== Putative rod shape-determining protein mreB (mreB) in Gluconacetobacter diazotrophicus [A9HM98] ==

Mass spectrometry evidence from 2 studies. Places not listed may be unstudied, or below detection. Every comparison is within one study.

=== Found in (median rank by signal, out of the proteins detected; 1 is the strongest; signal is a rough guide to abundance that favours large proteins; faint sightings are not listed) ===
• cultured cells; rank 420 of 690 (1 study)

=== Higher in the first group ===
• 2.5 mM CoCl2 vs untreated — Gluconacetobacter diazotrophicus PAL5 cells grown to exponential phase — 1.8-fold (n=3)
• 3.5 mM zinc chloride (12 h) vs untreated — Gluconacetobacter diazotrophicus PAL5 cell cultures — 1.9-fold (n=3)